perm-3, ER membrane protein complex subunit 4 in Caenorhabditis elegans

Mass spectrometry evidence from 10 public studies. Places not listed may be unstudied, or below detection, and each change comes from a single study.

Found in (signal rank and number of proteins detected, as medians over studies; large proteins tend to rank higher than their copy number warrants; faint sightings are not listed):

whole animal [rank 1800 of 5500 (2 studies, 890 to 2700)]
larva [rank 1600 of 3300 (1 study)]
whole body [rank 2600 of 5100 (3 studies, 2300 to 2600)]
whole organism [rank 2600 of 5200 (2 studies, 2300 to 3000)]
dauer larva [rank 2100 of 3100 (1 study)]
young adult [rank 3300 of 5400 (1 study)]

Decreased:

adult day 12 vs adult day 2, both control RNAi, in whole adult Caenorhabditis elegans worms fed E. coli HT115: 1.5-fold (n=5)

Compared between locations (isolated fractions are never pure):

gonad vs intestine, tissue pooled from five worms, in Caenorhabditis elegans: 4.3-fold lower (n=4)